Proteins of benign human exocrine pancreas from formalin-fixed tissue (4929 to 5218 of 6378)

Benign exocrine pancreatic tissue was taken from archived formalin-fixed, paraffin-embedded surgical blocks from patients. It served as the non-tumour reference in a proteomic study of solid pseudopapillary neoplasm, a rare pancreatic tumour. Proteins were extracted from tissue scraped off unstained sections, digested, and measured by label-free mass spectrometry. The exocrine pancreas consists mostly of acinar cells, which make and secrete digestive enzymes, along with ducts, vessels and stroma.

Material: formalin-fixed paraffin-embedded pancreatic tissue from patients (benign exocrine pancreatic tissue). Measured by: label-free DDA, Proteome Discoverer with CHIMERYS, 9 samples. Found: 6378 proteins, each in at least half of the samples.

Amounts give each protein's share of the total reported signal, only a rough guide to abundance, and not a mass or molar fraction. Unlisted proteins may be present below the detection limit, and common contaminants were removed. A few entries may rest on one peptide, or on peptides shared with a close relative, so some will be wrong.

* SULT1B1 (Sulfotransferase 1B1) [3.6 ppm]
* SLC4A2 (Anion exchange protein 2) [3.6 ppm]
* SULF1 (Extracellular sulfatase Sulf-1) [3.6 ppm]
* HPGD (15-hydroxyprostaglandin dehydrogenase [NAD(+)]) [3.6 ppm]
* PPP2CA (Serine/threonine-protein phosphatase 2A catalytic subunit alpha isoform) [3.6 ppm]
* DPM3 (Dolichol-phosphate mannosyltransferase subunit 3) [3.6 ppm]
* CCNY (Cyclin-Y) [3.5 ppm]
* HAX1 (HCLS1-associated protein X-1) [3.5 ppm]
* RBM22 (Pre-mRNA-splicing factor RBM22) [3.5 ppm]
* PLCH1 (1-phosphatidylinositol 4,5-bisphosphate phosphodiesterase eta-1) [3.5 ppm]
* DDX54 (ATP-dependent RNA helicase DDX54) [3.5 ppm]
* MATN3 (Matrilin-3) [3.5 ppm]
* GMPR (GMP reductase 1) [3.5 ppm]
* IQSEC3 (IQ motif and SEC7 domain-containing protein 3) [3.5 ppm]
* DGAT1 (Diacylglycerol O-acyltransferase 1) [3.5 ppm]
* BCL2L1 (Bcl-2-like protein 1) [3.5 ppm]
* THOC5 (THO complex subunit 5) [3.5 ppm]
* IGHV1-8 (Immunoglobulin heavy variable 1-8) [3.5 ppm]
* ITPRIP (Inositol 1,4,5-trisphosphate receptor-interacting protein) [3.5 ppm]
* POLR1D (DNA-directed RNA polymerases I and III subunit RPAC2) [3.5 ppm]
* HPGDS (Hematopoietic prostaglandin D synthase) [3.5 ppm]
* CREG1 (Protein CREG1) [3.5 ppm]
* MUC13 (Mucin-13) [3.5 ppm]
* MYO1G (Unconventional myosin-Ig) [3.5 ppm]
* ATPAF1 (ATP synthase mitochondrial F1 complex assembly factor 1) [3.5 ppm]
* INHBC (Inhibin beta C chain) [3.5 ppm]
* RASA4 (Ras GTPase-activating protein 4) [3.5 ppm]
* AVIL (Advillin) [3.5 ppm]
* ACAD11 (Acyl-CoA dehydrogenase family member 11) [3.5 ppm]
* SNX7 (Sorting nexin-7) [3.5 ppm]
* NELFE (Negative elongation factor E) [3.5 ppm]
* MGP (Matrix Gla protein) [3.5 ppm]
* RETREG3 (Reticulophagy regulator 3) [3.5 ppm]
* TARS3 (Threonine--tRNA ligase 2, cytoplasmic) [3.5 ppm]
* PUS1 (Pseudouridylate synthase 1 homolog) [3.5 ppm]
* NFASC (Neurofascin) [3.5 ppm]
* RBM5 (RNA-binding protein 5) [3.5 ppm]
* UBAP2 (Ubiquitin-associated protein 2) [3.5 ppm]
* PWP1 (Periodic tryptophan protein 1 homolog) [3.5 ppm]
* LRRC20 (Leucine-rich repeat-containing protein 20) [3.5 ppm]
* SLC9A6 (Sodium/hydrogen exchanger 6) [3.5 ppm]
* FNBP1 (Formin-binding protein 1) [3.5 ppm]
* NABP2 (SOSS complex subunit B1) [3.5 ppm]
* SMUG1 (Single-strand selective monofunctional uracil DNA glycosylase) [3.5 ppm]
* TBPL1 (TATA box-binding protein-like 1) [3.5 ppm]
* CHD1L (Chromodomain-helicase-DNA-binding protein 1-like) [3.5 ppm]
* ATRN (Attractin) [3.5 ppm]
* SZRD1 (SUZ RNA-binding domain-containing) [3.5 ppm]
* BYSL (Bystin) [3.5 ppm]
* AGPAT5 (1-acyl-sn-glycerol-3-phosphate acyltransferase epsilon) [3.5 ppm]
* RUNDC3A (RUN domain-containing protein 3A) [3.5 ppm]
* MISP3 (Uncharacterized protein MISP3) [3.4 ppm]
* CRYZL1 (Quinone oxidoreductase-like protein 1) [3.4 ppm]
* APOO (MICOS complex subunit MIC26) [3.4 ppm]
* PCTP (Phosphatidylcholine transfer protein) [3.4 ppm]
* ANAPC10 (Anaphase-promoting complex subunit 10) [3.4 ppm]
* PDZK1 (Na(+)/H(+) exchange regulatory cofactor NHE-RF3) [3.4 ppm]
* CA13 (Carbonic anhydrase 13) [3.4 ppm]
* PARS2 (Probable proline--tRNA ligase, mitochondrial) [3.4 ppm]
* PICK1 (PRKCA-binding protein) [3.4 ppm]
* TRAPPC5 (Trafficking protein particle complex subunit 5) [3.4 ppm]
* SFRP4 (Secreted frizzled-related protein 4) [3.4 ppm]
* RNF31 (E3 ubiquitin-protein ligase RNF31) [3.4 ppm]
* CUTC (Copper homeostasis protein cutC homolog) [3.4 ppm]
* RAI1 (Retinoic acid-induced protein 1) [3.4 ppm]
* FBLL1 (RNA 2'-O-methyltransferase FBLL1) [3.4 ppm]
* SDF2 (Stromal cell-derived factor 2) [3.4 ppm]
* PTGS1 (Prostaglandin G/H synthase 1) [3.4 ppm]
* CDA (Cytidine deaminase) [3.4 ppm]
* BRAT1 (Integrator complex assembly factor BRAT1) [3.4 ppm]
* MRPL10 (Large ribosomal subunit protein uL10m) [3.4 ppm]
* SENP3 (Sentrin-specific protease 3) [3.4 ppm]
* MYO5B (Unconventional myosin-Vb) [3.4 ppm]
* PLEKHA6 (Pleckstrin homology domain-containing family A member 6) [3.4 ppm]
* SLC17A5 (Sialin) [3.4 ppm]
* PDK1 ([Pyruvate dehydrogenase (acetyl-transferring)] kinase isozyme 1, mitochondrial) [3.4 ppm]
* NME6 (Nucleoside diphosphate kinase 6) [3.4 ppm]
* SRR (Serine racemase) [3.4 ppm]
* SCYL3 (Protein-associating with the carboxyl-terminal domain of ezrin) [3.4 ppm]
* RPRD1A (Regulation of nuclear pre-mRNA domain-containing protein 1A) [3.4 ppm]
* ABCA8 (ABC-type organic anion transporter ABCA8) [3.4 ppm]
* EFNB1 (Ephrin-B1) [3.4 ppm]
* C7orf25 (UPF0415 protein C7orf25) [3.4 ppm]
* ARHGEF17 (Rho guanine nucleotide exchange factor 17) [3.4 ppm]
* POLR1A (DNA-directed RNA polymerase I subunit RPA1) [3.4 ppm]
* AKAP8L (A-kinase anchor protein 8-like) [3.4 ppm]
* EBAG9 (Receptor-binding cancer antigen expressed on SiSo cells) [3.4 ppm]
* MAPKAPK2 (MAP kinase-activated protein kinase 2) [3.4 ppm]
* SERPINA5 (Plasma serine protease inhibitor) [3.4 ppm]
* FSTL1 (Follistatin-related protein 1) [3.4 ppm]
* TRMT112 (Multifunctional methyltransferase subunit TRM112-like protein) [3.3 ppm]
* CRPPA (D-ribitol-5-phosphate cytidylyltransferase) [3.3 ppm]
* MYO9B (Unconventional myosin-IXb) [3.3 ppm]
* CALCOCO1 (Calcium-binding and coiled-coil domain-containing protein 1) [3.3 ppm]
* CASKIN2 (Caskin-2) [3.3 ppm]
* MCOLN3 (Mucolipin-3) [3.3 ppm]
* CCM2 (Cerebral cavernous malformations 2 protein) [3.3 ppm]
* VAT1L (Synaptic vesicle membrane protein VAT-1 homolog-like) [3.3 ppm]
* SCAF8 (SR-related and CTD-associated factor 8) [3.3 ppm]
* UBE2G1 (Ubiquitin-conjugating enzyme E2 G1) [3.3 ppm]
* AHR (Aryl hydrocarbon receptor) [3.3 ppm]
* IVL (Involucrin) [3.3 ppm]
* FAM8A1 (Protein FAM8A1) [3.3 ppm]
* ERI1 (3'-5' exoribonuclease 1) [3.3 ppm]
* RMC1 (Regulator of MON1-CCZ1 complex) [3.3 ppm]
* GAD2 (Glutamate decarboxylase 2) [3.3 ppm]
* UNC119B (Protein unc-119 homolog B) [3.3 ppm]
* HIF1AN (Hypoxia-inducible factor 1-alpha inhibitor) [3.3 ppm]
* GDPD3 (Lysophospholipase D GDPD3) [3.3 ppm]
* EIF1AY (Eukaryotic translation initiation factor 1A, Y-chromosomal) [3.3 ppm]
* SNX19 (Sorting nexin-19) [3.3 ppm]
* MRPS6 (Small ribosomal subunit protein bS6m) [3.3 ppm]
* PDE5A (cGMP-specific 3',5'-cyclic phosphodiesterase) [3.3 ppm]
* SPAST (Spastin) [3.3 ppm]
* ARAP1 (Arf-GAP with Rho-GAP domain, ANK repeat and PH domain-containing protein 1) [3.3 ppm]
* TMEM30B (Cell cycle control protein 50B) [3.3 ppm]
* SH3D19 (SH3 domain-containing protein 19) [3.3 ppm]
* POLG2 (DNA polymerase subunit gamma-2) [3.3 ppm]
* CCN2 (CCN family member 2) [3.3 ppm]
* PLA2G15 (Lysosomal phospholipase A and acyltransferase) [3.3 ppm]
* UBE2L6 (Ubiquitin/ISG15-conjugating enzyme E2 L6) [3.3 ppm]
* MVK (Mevalonate kinase) [3.3 ppm]
* MSH3 (DNA mismatch repair protein Msh3) [3.3 ppm]
* HBQ1 (Hemoglobin subunit theta-1) [3.3 ppm]
* PLCD4 (1-phosphatidylinositol 4,5-bisphosphate phosphodiesterase delta-4) [3.3 ppm]
* CMC2 (COX assembly mitochondrial protein 2 homolog) [3.3 ppm]
* MTIF2 (Translation initiation factor IF-2, mitochondrial) [3.3 ppm]
* ASRGL1 (Isoaspartyl peptidase/L-asparaginase) [3.2 ppm]
* BORCS8 (BLOC-1-related complex subunit 8) [3.2 ppm]
* CHPF (Chondroitin sulfate synthase 2) [3.2 ppm]
* HCK (Tyrosine-protein kinase HCK) [3.2 ppm]
* TUSC3 (Dolichyl-diphosphooligosaccharide--protein glycosyltransferase subunit TUSC3) [3.2 ppm]
* NPTX2 (Neuronal pentraxin-2) [3.2 ppm]
* IGHV3-38 (Probable non-functional immunoglobulin heavy variable 3-38) [3.2 ppm]
* DNAJB6 (DnaJ homolog subfamily B member 6) [3.2 ppm]
* DDR1 (Epithelial discoidin domain-containing receptor 1) [3.2 ppm]
* CMTR1 (Cap-specific mRNA (nucleoside-2'-O-)-methyltransferase 1) [3.2 ppm]
* SLCO2A1 (Solute carrier organic anion transporter family member 2A1) [3.2 ppm]
* ITGB3 (Integrin beta-3) [3.2 ppm]
* UBASH3B (Ubiquitin-associated and SH3 domain-containing protein B) [3.2 ppm]
* CELF2 (CUGBP Elav-like family member 2) [3.2 ppm]
* MAP1LC3A (Microtubule-associated protein 1 light chain 3 alpha) [3.2 ppm]
* CCN3 (CCN family member 3) [3.2 ppm]
* COMMD6 (COMM domain-containing protein 6) [3.2 ppm]
* DPYSL4 (Dihydropyrimidinase-related protein 4) [3.2 ppm]
* GALNT7 (N-acetylgalactosaminyltransferase 7) [3.2 ppm]
* TRAPPC9 (Trafficking protein particle complex subunit 9) [3.2 ppm]
* LDAH (Lipid droplet-associated hydrolase) [3.2 ppm]
* NUDT18 (8-oxo-dGDP phosphatase NUDT18) [3.2 ppm]
* REPS2 (RalBP1-associated Eps domain-containing protein 2) [3.2 ppm]
* NOL9 (Polynucleotide 5'-hydroxyl-kinase NOL9) [3.2 ppm]
* YTHDF1 (YTH domain-containing family protein 1) [3.2 ppm]
* RXRA (Retinoic acid receptor RXR-alpha) [3.2 ppm]
* GLT8D1 (Glycosyltransferase 8 domain-containing protein 1) [3.2 ppm]
* CAPN5 (Calpain-5) [3.2 ppm]
* MAP7D1 (MAP7 domain-containing protein 1) [3.2 ppm]
* MRTO4 (mRNA turnover protein 4 homolog) [3.2 ppm]
* CDC16 (Cell division cycle protein 16 homolog) [3.2 ppm]
* CXCR2 (C-X-C chemokine receptor type 2) [3.2 ppm]
* MAPK12 (Mitogen-activated protein kinase 12) [3.2 ppm]
* NMES1 (Normal mucosa of esophagus-specific gene 1 protein) [3.2 ppm]
* CELF6 (CUGBP Elav-like family member 6) [3.2 ppm]
* RABGAP1L (Rab GTPase-activating protein 1-like) [3.2 ppm]
* KIFAP3 (Kinesin-associated protein 3) [3.1 ppm]
* TTC9 (Tetratricopeptide repeat protein 9A) [3.1 ppm]
* SPIN1 (Spindlin-1) [3.1 ppm]
* TMEM230 (Transmembrane protein 230) [3.1 ppm]
* PLEKHA1 (Pleckstrin homology domain-containing family A member 1) [3.1 ppm]
* IGHV1-3 (Immunoglobulin heavy variable 1-3) [3.1 ppm]
* ALPL (Alkaline phosphatase, tissue-nonspecific isozyme) [3.1 ppm]
* RAB6B (Ras-related protein Rab-6B) [3.1 ppm]
* STXBP5L (Syntaxin-binding protein 5-like) [3.1 ppm]
* TOMM7 (Mitochondrial import receptor subunit TOM7 homolog) [3.1 ppm]
* NEGR1 (Neuronal growth regulator 1) [3.1 ppm]
* RBL2 (Retinoblastoma-like protein 2) [3.1 ppm]
* DNAAF10 (Dynein axonemal assembly factor 10) [3.1 ppm]
* ARRDC1 (Arrestin domain-containing protein 1) [3.1 ppm]
* ANO10 (Anoctamin-10) [3.1 ppm]
* QPCT (Glutaminyl-peptide cyclotransferase) [3.1 ppm]
* BLTP1 (Bridge-like lipid transfer protein family member 1) [3.1 ppm]
* RRP1B (Ribosomal RNA processing protein 1 homolog B) [3.1 ppm]
* GBA2 (Non-lysosomal glucosylceramidase) [3.1 ppm]
* RTF2 (Replication termination factor 2) [3.1 ppm]
* SFRP2 (Secreted frizzled-related protein 2) [3.1 ppm]
* MRPS11 (Small ribosomal subunit protein uS11m) [3.1 ppm]
* HERPUD1 (Homocysteine-responsive endoplasmic reticulum-resident ubiquitin-like domain member 1 protein) [3.1 ppm]
* ANXA9 (Annexin A9) [3.1 ppm]
* B4GALT4 (Beta-1,4-galactosyltransferase 4) [3.1 ppm]
* AP3M2 (AP-3 complex subunit mu-2) [3.1 ppm]
* THAP4 (Peroxynitrite isomerase THAP4) [3.1 ppm]
* SMC2 (Structural maintenance of chromosomes protein 2) [3.1 ppm]
* GTF2F1 (General transcription factor IIF subunit 1) [3.1 ppm]
* CHST14 (Carbohydrate sulfotransferase 14) [3.1 ppm]
* DHX40 (Probable ATP-dependent RNA helicase DHX40) [3.1 ppm]
* TMEM119 (Transmembrane protein 119) [3.1 ppm]
* PRR15L (Proline-rich protein 15-like protein) [3.1 ppm]
* AKR1C4 (Aldo-keto reductase family 1 member C4) [3.1 ppm]
* PVALB (Parvalbumin alpha) [3.1 ppm]
* DNAJB9 (DnaJ homolog subfamily B member 9) [3.1 ppm]
* TFIP11 (Tuftelin-interacting protein 11) [3.1 ppm]
* RAP1A (Ras-related protein Rap-1A) [3.1 ppm]
* PPP1R2 (Protein phosphatase inhibitor 2) [3.1 ppm]
* SMAP (Small acidic protein) [3.1 ppm]
* ATP6V0A2 (V-type proton ATPase 116 kDa subunit a 2) [3.1 ppm]
* FTSJ3 (pre-rRNA 2'-O-ribose RNA methyltransferase FTSJ3) [3.1 ppm]
* HLCS (Biotin--protein ligase) [3.1 ppm]
* FBXL17 (F-box/LRR-repeat protein 17) [3.1 ppm]
* EFHD1 (EF-hand domain-containing protein D1) [3.1 ppm]
* MGAT5 (Alpha-1,6-mannosylglycoprotein 6-beta-N-acetylglucosaminyltransferase A) [3.1 ppm]
* DNAJC9 (DnaJ homolog subfamily C member 9) [3.1 ppm]
* RAB24 (Ras-related protein Rab-24) [3.1 ppm]
* TH (Tyrosine 3-monooxygenase) [3.1 ppm]
* MTHFD2L (Bifunctional methylenetetrahydrofolate dehydrogenase/cyclohydrolase 2, mitochondrial) [3.1 ppm]
* FBP2 (Fructose-1,6-bisphosphatase isozyme 2) [3.1 ppm]
* ELMO2 (Engulfment and cell motility protein 2) [3.1 ppm]
* DOCK9 (Dedicator of cytokinesis protein 9) [3.1 ppm]
* RASAL3 (RAS protein activator like-3) [3.1 ppm]
* SGSM1 (Small G protein signaling modulator 1) [3 ppm]
* FPGT (Fucose-1-phosphate guanylyltransferase) [3 ppm]
* PRPF39 (Pre-mRNA-processing factor 39) [3 ppm]
* APLP1 (Amyloid beta precursor like protein 1) [3 ppm]
* ABCB6 (ATP-binding cassette sub-family B member 6) [3 ppm]
* VSNL1 (Visinin-like protein 1) [3 ppm]
* PDE6D (Retinal rod rhodopsin-sensitive cGMP 3',5'-cyclic phosphodiesterase subunit delta) [3 ppm]
* KHDRBS2 (KH domain-containing, RNA-binding, signal transduction-associated protein 2) [3 ppm]
* AKAP8 (A-kinase anchor protein 8) [3 ppm]
* ZNF346 (Zinc finger protein 346) [3 ppm]
* FNBP1L (Formin-binding protein 1-like) [3 ppm]
* ALDH1A2 (Retinal dehydrogenase 2) [3 ppm]
* SCAI (Protein SCAI) [3 ppm]
* LRRC57 (Leucine-rich repeat-containing protein 57) [3 ppm]
* CLCA1 (Calcium-activated chloride channel regulator 1) [3 ppm]
* CD34 (Hematopoietic progenitor cell antigen CD34) [3 ppm]
* NCOR1 (Nuclear receptor corepressor 1) [3 ppm]
* DNAJC2 (DnaJ homolog subfamily C member 2) [3 ppm]
* GADD45GIP1 (Large ribosomal subunit protein mL64) [3 ppm]
* KIRREL1 (Kin of IRRE-like protein 1) [3 ppm]
* MIOS (GATOR2 complex protein MIOS) [3 ppm]
* TLR2 (Toll-like receptor 2) [3 ppm]
* ERCC5 (DNA excision repair protein ERCC-5) [3 ppm]
* TIMP2 (Metalloproteinase inhibitor 2) [3 ppm]
* NOC2L (Nucleolar complex protein 2 homolog) [3 ppm]
* FBXL2 (F-box/LRR-repeat protein 2) [3 ppm]
* S100A14 (Protein S100-A14) [3 ppm]
* SCAF1 (Splicing factor, arginine/serine-rich 19) [3 ppm]
* OSBPL1A (Oxysterol-binding protein-related protein 1) [3 ppm]
* SLC37A2 (Glucose-6-phosphate exchanger SLC37A2) [3 ppm]
* HLA-H (Putative HLA class I histocompatibility antigen, alpha chain H) [3 ppm]
* DGKZ (Diacylglycerol kinase zeta) [3 ppm]
* SASH3 (SAM and SH3 domain-containing protein 3) [3 ppm]
* SEC14L1 (SEC14-like protein 1) [3 ppm]
* LUC7L (Putative RNA-binding protein Luc7-like 1) [3 ppm]
* TMEM63A (Mechanosensitive cation channel TMEM63A) [3 ppm]
* APOBEC3C (DNA dC->dU-editing enzyme APOBEC-3C) [3 ppm]
* ABHD6 (Monoacylglycerol lipase ABHD6) [3 ppm]
* SENP8 (Sentrin-specific protease 8) [3 ppm]
* PI4KA (Phosphatidylinositol 4-kinase alpha) [3 ppm]
* KSR1 (Kinase suppressor of Ras 1) [3 ppm]
* CHMP4A (Charged multivesicular body protein 4a) [3 ppm]
* VPS37A (Vacuolar protein sorting-associated protein 37A) [3 ppm]
* FAM234B (Protein FAM234B) [3 ppm]
* RAB17 (Ras-related protein Rab-17) [3 ppm]
* ABO (Histo-blood group ABO system transferase) [3 ppm]
* TMEM129 (E3 ubiquitin-protein ligase TM129) [3 ppm]
* INTS11 (Integrator complex subunit 11) [3 ppm]
* ROGDI (Protein rogdi homolog) [3 ppm]
* MLPH (Melanophilin) [3 ppm]
* MDK (Midkine) [3 ppm]
* PITPNM1 (Membrane-associated phosphatidylinositol transfer protein 1) [3 ppm]
* SPRY4 (Protein sprouty homolog 4) [3 ppm]
* PYROXD2 (Pyridine nucleotide-disulfide oxidoreductase domain-containing protein 2) [2.9 ppm]
* ZC3H7B (Zinc finger CCCH domain-containing protein 7B) [2.9 ppm]
* CHAMP1 (Chromosome alignment-maintaining phosphoprotein 1) [2.9 ppm]
* IGKV1-17 (Immunoglobulin kappa variable 1-17) [2.9 ppm]
* PATJ (InaD-like protein) [2.9 ppm]
* CD55 (Complement decay-accelerating factor) [2.9 ppm]
* COX7A1 (Cytochrome c oxidase subunit 7A1, mitochondrial) [2.9 ppm]
* PIGM (GPI alpha-1,4-mannosyltransferase I, catalytic subunit) [2.9 ppm]
* XRCC4 (DNA repair protein XRCC4) [2.9 ppm]
* ACTL6B (Actin-like protein 6B) [2.9 ppm]
* PRKAG2 (5'-AMP-activated protein kinase subunit gamma-2) [2.9 ppm]
* TAX1BP1 (Tax1-binding protein 1) [2.9 ppm]
* ARHGAP32 (Rho GTPase-activating protein 32) [2.9 ppm]
* GATA6 (Transcription factor GATA-6) [2.9 ppm]
* IL1RN (Interleukin-1 receptor antagonist protein) [2.9 ppm]
* CYTH2 (Cytohesin-2) [2.9 ppm]
* CORO2B (Coronin-2B) [2.9 ppm]
* PTPRCAP (Protein tyrosine phosphatase receptor type C-associated protein) [2.9 ppm]
* DHX16 (Pre-mRNA-splicing factor ATP-dependent RNA helicase DHX16) [2.9 ppm]
* MDP1 (Magnesium-dependent phosphatase 1) [2.9 ppm]